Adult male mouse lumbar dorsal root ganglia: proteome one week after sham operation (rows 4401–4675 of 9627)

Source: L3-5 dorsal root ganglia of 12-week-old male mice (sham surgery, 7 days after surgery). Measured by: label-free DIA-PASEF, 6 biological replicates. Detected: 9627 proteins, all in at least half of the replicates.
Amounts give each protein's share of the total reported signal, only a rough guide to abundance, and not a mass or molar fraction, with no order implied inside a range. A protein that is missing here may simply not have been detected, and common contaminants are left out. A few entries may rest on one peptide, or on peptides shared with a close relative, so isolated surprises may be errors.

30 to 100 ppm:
Actr5
Ascc3
Atp6ap2
Babam1
Bcl2
Bcl2l1
Brsk1/Brsk2
Ca4
Ccdc88a
Ccp110
Cdh13
Cmip
Cpsf1
Csnk1g1/Csnk1g2/Csnk1g3
Csnk1g2/Csnk1g3
Cyp2d10/Cyp2d11/Cyp2d26
Cyp2j6
Derl2
Dhodh
Dido1
Eny2
Epb42
Evc
Fads1
Fhit
Galnt14
Git2
Golga7
Golt1b
Gpam
Hook2
Ica
Ift88
Ilkap
Inmt
Itgb2
Kct2
Lhfpl2
Lrrc8a
Magi2
Miga2
Mpdz
Mrpl19
Mrpl45
Mrps2
Msh2
Nectin2
Nelfe
Nenf
Nexn
Nrip2
Ntrk2
Nubpl
Nup50
Oxsm
Paox
Parn
Phyh
Pip5k1a
Pip5k1c
Plcg1
Pnkd
Ppp6r2
Prorsd1
Qprt
Rab31
Rab39b
Rab5if
Rab9a
Rai14
Ranbp6
Rap2c
Rimoc1
Rnf126
Sash1
Scin
Scn1a
Sh3bp5l
Shroom2
Slc4a2
Slc7a2
Smad4
Smchd1
Snx14
Sphk2
Sphkap
Spin1
Sptlc1
Syt1/Syt2
Tap2
Tcaf1
Tdrkh
Thsd4
Thyn1
Tmem230
Trabd
Trappc1
Trappc6a
Trappc9
Trim11
Trim47
Trmt11
Trpv1
Tuba8
Ubr5
Vipas39
Vps37a
Vps9d1
Xdh
Xrcc5
Zmat2
Znf512
Zng1

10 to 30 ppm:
Abca2
Acbd6
Acsl5
Acss1
Aga
Akap13
Amigo1
Ankrd52
Antxr2
Appl2
Arfgap1
Atl2
B4gat1
Bid
Bst2
C4bpa
Cacnb3
Calhm5
Camk1d
Camkk1
Ccdc90b
Ccpg1
Cdc23
Cdc42se2
Cmtm4
Colec12
Commd9
Coq3
Cpsf3
Creld2
Ctcf
Ctss
Cyp2b10
Cyth1
Cytip/Snx27
Daam1
Daam2
Dcun1d2
Dgkd/Dgkh
Dmac2l
Dnajb12
Dpp9
Dpy19l1
Efr3a
Ehmt2
Elac2
Enoph1
Exoc6b
Exosc9
Fam234b
Fan1
Fen1
Fhip1b
Fibp
Fitm2
Galnt1
Glrx2
Gprc5b
Hdhd3
Hlcs
Hopx
Hps3
Hykk
Ids
Ift172
Igf1r
Igkv12-41
Ints1
Irf3
Itgal
Itprid2
Jtb
Kcmf1
Kcnb1/Kcnb2
Lbh
Lmcd1
Madd
Map2k6
Mapk14
Marchf6
Mest
Mrpl10
Mrpl17
Mrpl30
Mrpl38
Mrpl4
Mrps23
Mrps6
mt-Nd3
Nasp
Ncor2
Nf2
Nubp2
Nudt12
Nudt16l1
Numb
Nup37
Nxf1
Ogfr
Otud7b
Ovca2
Pes1
Pfkfb4
Phax
Pkn2
Plekho2
Pnkp
Polr3f
Ppip5k2
Ppp3cb
Pqbp1
Prex1
Prmt3
Prps2
Ptk2
Ptprc
Pxdn
Qrich1
Rabep2
Rbbp6
Rgs6/Rgs7
Rph3a
Rpia
Rrs1
Rxrb
Sco2
Sdc3
Sema4b
Serpine2
Sgpp1
Slc2a3
Snap23
Stard13
Ston1
Synrg
Syt2
Sytl2
Tamm41
Tbc1d10b
Tbl1xr1
Tgfbr3
Thoc1
Timm17a
Tmem175
Tmem176a
Tnrc6b
Trappc3l
Tspan3
Ttc39c
Ubl7
Vangl1
Vcam1
Vps37c
Wasf3
Wdr5
Wdr53
Wdr91
Xrn1
Yap1
Zbtb7a
Zbtb8os
Zc3h14